# APZ42_016627 Aluminum tubes protein in Daphnia magna

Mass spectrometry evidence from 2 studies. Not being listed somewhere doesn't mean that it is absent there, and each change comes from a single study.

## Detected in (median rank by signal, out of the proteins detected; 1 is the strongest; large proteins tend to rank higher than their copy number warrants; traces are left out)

- whole organism — no. 270 of 2300 (1 study)
- whole body — no. 860 of 4400 (1 study)
- gut — no. 970 of 5000 (1 study)